LOC100788585 (threonine synthase), Glycine max

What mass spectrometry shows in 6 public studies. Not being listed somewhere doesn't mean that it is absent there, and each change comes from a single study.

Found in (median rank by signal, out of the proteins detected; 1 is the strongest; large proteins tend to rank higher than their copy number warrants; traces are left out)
* leaf — no. 1000 of 4500 (2 studies, 1000 to 1100)
* alternative protein food — no. 1500 of 4300 (1 study)
* root — no. 1700 of 5500 (1 study)
* seed — no. 1900 of 3500 (1 study)

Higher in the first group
* low phosphate vs high phosphate — first trifoliate leaves of soybean (Williams 82) seedlings grown hydroponically — quantified only in Low phosphate (n=3)